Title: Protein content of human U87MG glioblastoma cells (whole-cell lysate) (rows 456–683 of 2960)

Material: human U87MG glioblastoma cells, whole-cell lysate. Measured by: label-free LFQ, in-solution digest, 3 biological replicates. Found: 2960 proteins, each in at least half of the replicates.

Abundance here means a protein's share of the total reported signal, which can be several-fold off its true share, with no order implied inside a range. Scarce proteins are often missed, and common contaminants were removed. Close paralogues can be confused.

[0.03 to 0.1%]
gene_name	protein_id	name
AHSA1	O95433	Activator of 90 kDa heat shock protein ATPase homolog 1
AK2	P54819	Adenylate kinase 2, mitochondrial
AP2A1	O95782	AP-2 complex subunit alpha-1
ASPH	Q12797	Aspartyl/asparaginyl beta-hydroxylase
ATP1B3	P54709	Sodium/potassium-transporting ATPase subunit beta-3
BLVRA	P53004	Biliverdin reductase A
CAD	P27708	Multifunctional protein CAD
CAPZB	P47756	F-actin-capping protein subunit beta
COPB1	P53618	Coatomer subunit beta
COTL1	Q14019	Coactosin-like protein
EIF3C/EIF3CL	Q99613	Eukaryotic translation initiation factor 3 subunit C
HDGF	P51858	Hepatoma-derived growth factor
HNRNPL	P14866	Heterogeneous nuclear ribonucleoprotein L
HUWE1	Q7Z6Z7	E3 ubiquitin-protein ligase HUWE1
MACROH2A1	O75367	Core histone macro-H2A.1
MAPK1	P28482	Mitogen-activated protein kinase 1
MMP14	P50281	Matrix metalloproteinase-14
MTCH2	Q9Y6C9	Mitochondrial carrier homolog 2
NPC1	O15118	NPC intracellular cholesterol transporter 1
PCBP2	Q15366	Poly(rC)-binding protein 2
PDCD6	O75340	Programmed cell death protein 6
PFDN1	O60925	Prefoldin subunit 1
PSMC2	P35998	26S proteasome regulatory subunit 7
PSMC4	P43686	26S proteasome regulatory subunit 6B
PSMC5	P62195	26S proteasome regulatory subunit 8
PYGB	P11216	Glycogen phosphorylase, brain form
RPL5	P46777	Large ribosomal subunit protein uL18
RSU1	Q15404	Ras suppressor protein 1
RUVBL2	Q9Y230	RuvB-like 2
SRM	P19623	Spermidine synthase
UGGT1	Q9NYU2	UDP-glucose:glycoprotein glucosyltransferase 1

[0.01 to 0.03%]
symbol	accession	description
ACAD9	Q9H845	Complex I assembly factor ACAD9, mitochondrial
ACADVL	P49748	Very long-chain specific acyl-CoA dehydrogenase, mitochondrial
ACTR1A	P61163	Alpha-centractin
ADH5	P11766	Alcohol dehydrogenase class-3
AIMP1	Q12904	Aminoacyl tRNA synthase complex-interacting multifunctional protein 1
AK1	P00568	Adenylate kinase isoenzyme 1
ANP32A	P39687	Acidic leucine-rich nuclear phosphoprotein 32 family member A
ANP32B	Q92688	Acidic leucine-rich nuclear phosphoprotein 32 family member B
ANXA7	P20073	Annexin A7
APEH	P13798	Acylamino-acid-releasing enzyme
APP	P05067	Amyloid-beta precursor protein
ARF4	P18085	ADP-ribosylation factor 4
ARPC2	O15144	Actin-related protein 2/3 complex subunit 2
ARPC5	O15511	Actin-related protein 2/3 complex subunit 5
ASNS	P08243	Asparagine synthetase [glutamine-hydrolyzing]
ATP5F1C	P36542	ATP synthase F(1) complex subunit gamma, mitochondrial
ATP5F1D	P30049	ATP synthase F(1) complex subunit delta, mitochondrial
ATP6V1G1	O75348	V-type proton ATPase subunit G 1
B2M	P61769	Beta-2-microglobulin
BANF1	O75531	Barrier-to-autointegration factor
BOLA2	Q9H3K6	BolA-like protein 2
C1QBP	Q07021	Complement component 1 Q subcomponent-binding protein, mitochondrial
CACYBP	Q9HB71	Calcyclin-binding protein
CAPN1	P07384	Calpain-1 catalytic subunit
CAPRIN1	Q14444	Caprin-1
CARS1	P49589	Cysteine--tRNA ligase, cytoplasmic
CARS2	Q9HA77	Probable cysteine--tRNA ligase, mitochondrial
CAVIN3	Q969G5	Caveolae-associated protein 3
CDC37	Q16543	Hsp90 co-chaperone Cdc37
CDV3	Q9UKY7	Protein CDV3 homolog
CLIC4	Q9Y696	Chloride intracellular channel protein 4
COPB2	P35606	Coatomer subunit beta'
COPG1	Q9Y678	Coatomer subunit gamma-1
CORO1B	Q9BR76	Coronin-1B
COX6B1	P14854	Cytochrome c oxidase subunit 6B1
CRYZ	Q08257	Quinone oxidoreductase
CTH	P32929	Cystathionine gamma-lyase
CYC1	P08574	Cytochrome c1, heme protein, mitochondrial
DCTN1	Q14203	Dynactin subunit 1
DDT/DDTL	P30046	D-dopachrome decarboxylase
DDX1	Q92499	ATP-dependent RNA helicase DDX1
DDX39A	O00148	ATP-dependent RNA helicase DDX39A
DDX3X	O00571	ATP-dependent RNA helicase DDX3X
DDX5	P17844	Probable ATP-dependent RNA helicase DDX5
DLD	P09622	Dihydrolipoyl dehydrogenase, mitochondrial
DNPEP	Q9ULA0	Aspartyl aminopeptidase
DPP3	Q9NY33	Dipeptidyl peptidase 3
DPYSL3	Q14195	Dihydropyrimidinase-related protein 3
DYNLRB1/DYNLRB2	Q9NP97	Dynein light chain roadblock-type 1
ECH1	Q13011	Delta(3,5)-Delta(2,4)-dienoyl-CoA isomerase, mitochondrial
ECHS1	P30084	Enoyl-CoA hydratase, mitochondrial
EEA1	Q15075	Early endosome antigen 1
EIF2S2	P20042	Eukaryotic translation initiation factor 2 subunit 2
EIF3B	P55884	Eukaryotic translation initiation factor 3 subunit B
EIF3D	O15371	Eukaryotic translation initiation factor 3 subunit D
EIF3E	P60228	Eukaryotic translation initiation factor 3 subunit E
EIF3G	O75821	Eukaryotic translation initiation factor 3 subunit G
ELAVL1	Q15717	ELAV-like protein 1
EPHX1	P07099	Epoxide hydrolase 1
FABP5	Q01469	Fatty acid-binding protein 5
FARSB	Q9NSD9	Phenylalanine--tRNA ligase beta subunit
FBL	P22087	rRNA 2'-O-methyltransferase fibrillarin
FH	P07954	Fumarate hydratase, mitochondrial
FKBP1A	P62942	Peptidyl-prolyl cis-trans isomerase FKBP1A
FSCN1	Q16658	Fascin
FUBP1	Q96AE4	Far upstream element-binding protein 1
GART	P22102	Trifunctional purine biosynthetic protein adenosine-3
GLRX3	O76003	Glutaredoxin-3
GNB2	P62879	Guanine nucleotide-binding protein G(I)/G(S)/G(T) subunit beta-2
GPNMB	Q14956	Transmembrane glycoprotein NMB
GRN	P28799	Progranulin
GSPT1	P15170	Eukaryotic peptide chain release factor GTP-binding subunit ERF3A
GSS	P48637	Glutathione synthetase
GSTK1	Q9Y2Q3	Glutathione S-transferase kappa 1
H2BC21/H2BC3/H2BC17/…	Q16778	Histone H2B type 2-E
HARS1	P12081	Histidine--tRNA ligase, cytoplasmic
HMGB1	P09429	High mobility group protein B1
HNRNPA3	P51991	Heterogeneous nuclear ribonucleoprotein A3
HNRNPDL	O14979	Heterogeneous nuclear ribonucleoprotein D-like
HNRNPUL2	Q1KMD3	Heterogeneous nuclear ribonucleoprotein U-like protein 2
HSPH1	Q92598	Heat shock protein 105 kDa
IPO7	O95373	Importin-7
ITGA5	P08648	Integrin alpha-5
KARS1	Q15046	Lysine--tRNA ligase
LARS1	Q9P2J5	Leucine--tRNA ligase, cytoplasmic
LETM1	O95202	Mitochondrial proton/calcium exchanger protein
LIMA1	Q9UHB6	LIM domain and actin-binding protein 1
LMAN1	P49257	Protein ERGIC-53
LMAN2	Q12907	Vesicular integral-membrane protein VIP36
LMNB1	P20700	Lamin-B1
LMNB2	Q03252	Lamin-B2
MARS1	P56192	Methionine--tRNA ligase, cytoplasmic
ME2	P23368	NAD-dependent malic enzyme, mitochondrial
MYO1C	O00159	Unconventional myosin-Ic
NAP1L1	P55209	Nucleosome assembly protein 1-like 1
NAP1L4	Q99733	Nucleosome assembly protein 1-like 4
NARS1	O43776	Asparagine--tRNA ligase, cytoplasmic
NDUFA13	Q9P0J0	NADH dehydrogenase [ubiquinone] 1 alpha subcomplex subunit 13
NDUFA8	P51970	NADH dehydrogenase [ubiquinone] 1 alpha subcomplex subunit 8
NIBAN1	Q9BZQ8	Protein Niban 1
NPEPPS	P55786	Puromycin-sensitive aminopeptidase
NUCB1	Q02818	Nucleobindin-1
NUCB2	P80303	Nucleobindin-2
PAFAH1B3	Q15102	Platelet-activating factor acetylhydrolase IB subunit alpha1
PCK2	Q16822	Phosphoenolpyruvate carboxykinase [GTP], mitochondrial
PCMT1	P22061	Protein-L-isoaspartate(D-aspartate) O-methyltransferase
PDAP1	Q13442	28 kDa heat- and acid-stable phosphoprotein
PDHB	P11177	Pyruvate dehydrogenase E1 component subunit beta, mitochondrial
PDXK	O00764	Pyridoxal kinase
PFDN5	Q99471	Prefoldin subunit 5
PGRMC1	O00264	Membrane-associated progesterone receptor component 1
PLP2	Q04941	Proteolipid protein 2
POR	P16435	NADPH--cytochrome P450 reductase
PPA1	Q15181	Inorganic pyrophosphatase
PPP1CA	P62136	Serine/threonine-protein phosphatase PP1-alpha catalytic subunit
PPP1R7	Q15435	Protein phosphatase 1 regulatory subunit 7
PRDX4	Q13162	Peroxiredoxin-4
PSMA3	P25788	Proteasome subunit alpha type-3
PSMA4	P25789	Proteasome subunit alpha type-4
PSMB1	P20618	Proteasome subunit beta type-1
PSMB5	P28074	Proteasome subunit beta type-5
PSMB6	P28072	Proteasome subunit beta type-6
PSMC3	P17980	26S proteasome regulatory subunit 6A
PSMC6	P62333	26S proteasome regulatory subunit 10B
PSMD1	Q99460	26S proteasome non-ATPase regulatory subunit 1
PSMD3	O43242	26S proteasome non-ATPase regulatory subunit 3
PSMD6	Q15008	26S proteasome non-ATPase regulatory subunit 6
PSMD7	P51665	26S proteasome non-ATPase regulatory subunit 7
PSME2	Q9UL46	Proteasome activator complex subunit 2
QARS1	P47897	Glutamine--tRNA ligase
RAB10	P61026	Ras-related protein Rab-10
RAB1B/RAB1C	Q9H0U4	Ras-related protein Rab-1B
RAB27B	O00194	Ras-related protein Rab-27B
RAB2A	P61019	Ras-related protein Rab-2A
RAB32	Q13637	Ras-related protein Rab-32
RAB5C	P51148	Ras-related protein Rab-5C
RANGAP1	P46060	Ran GTPase-activating protein 1
RAP1B/RAP1BL	P61224	Ras-related protein Rap-1b
RBBP4	Q09028	Histone-binding protein RBBP4
RBBP7	Q16576	Histone-binding protein RBBP7
RPL13A	P40429	Large ribosomal subunit protein uL13
RPL14	P50914	Large ribosomal subunit protein eL14
RPL15	P61313	Large ribosomal subunit protein eL15
RPL18A	Q02543	Large ribosomal subunit protein eL20
RPL19	P84098	Large ribosomal subunit protein eL19
RPL28	P46779	Large ribosomal subunit protein eL28
RPL31	P62899	Large ribosomal subunit protein eL31
RPL38	P63173	Large ribosomal subunit protein eL38
RPS17	P08708	Small ribosomal subunit protein eS17
RPS21	P63220	Small ribosomal subunit protein eS21
RPS24	P62847	Small ribosomal subunit protein eS24
RSL1D1	O76021	Ribosomal L1 domain-containing protein 1
RTCB	Q9Y3I0	RNA-splicing ligase RtcB homolog
SARNP	P82979	SAP domain-containing ribonucleoprotein
SEC23A	Q15436	Protein transport protein Sec23A
SEPTIN11	Q9NVA2	Septin-11
SEPTIN2	Q15019	Septin-2
SEPTIN9	Q9UHD8	Septin-9
SF3B2	Q13435	Splicing factor 3B subunit 2
SFXN1	Q9H9B4	Sideroflexin-1
SFXN3	Q9BWM7	Sideroflexin-3
SLC25A11	Q02978	Mitochondrial 2-oxoglutarate/malate carrier protein
SLC25A3	Q00325	Solute carrier family 25 member 3
SNRNP200	O75643	U5 small nuclear ribonucleoprotein 200 kDa helicase
SNRPD3	P62318	Small nuclear ribonucleoprotein Sm D3
SNX3	O60493	Sorting nexin-3
SQOR	Q9Y6N5	Sulfide:quinone oxidoreductase, mitochondrial
SRSF2	Q01130	Serine/arginine-rich splicing factor 2
SSBP1	Q04837	Single-stranded DNA-binding protein, mitochondrial
STMN1	P16949	Stathmin
SUB1	P53999	Activated RNA polymerase II transcriptional coactivator p15
SUCLG2	Q96I99	Succinate--CoA ligase [GDP-forming] subunit beta, mitochondrial
TCEA1	P23193	Transcription elongation factor A protein 1
TFG	Q92734	Protein TFG
TIMM13	Q9Y5L4	Mitochondrial import inner membrane translocase subunit Tim13
TIMM9	Q9Y5J7	Mitochondrial import inner membrane translocase subunit Tim9
TMED10	P49755	Transmembrane emp24 domain-containing protein 10
TMED9	Q9BVK6	Transmembrane emp24 domain-containing protein 9
TMSB4X	P62328	Thymosin beta-4
TNKS1BP1	Q9C0C2	182 kDa tankyrase-1-binding protein
TOM1	O60784	Target of Myb1 membrane trafficking protein
TPP1	O14773	Tripeptidyl-peptidase 1
TPT1	P13693	Translationally-controlled tumor protein
TSN	Q15631	Translin
TUBA4A	P68366	Tubulin alpha-4A chain
TWF2	Q6IBS0	Twinfilin-2
TXNDC5	Q8NBS9	Thioredoxin domain-containing protein 5
UBAP2L	Q14157	Ubiquitin-associated protein 2-like
UBE2L3	P68036	Ubiquitin-conjugating enzyme E2 L3
UGDH	O60701	UDP-glucose 6-dehydrogenase
UQCRB	P14927	Cytochrome b-c1 complex subunit 7
UROD	P06132	Uroporphyrinogen decarboxylase
USP5	P45974	Ubiquitin carboxyl-terminal hydrolase 5
VPS29	Q9UBQ0	Vacuolar protein sorting-associated protein 29
XPO1	O14980	Exportin-1
YWHAH	Q04917	14-3-3 protein eta
ZYX	Q15942	Zyxin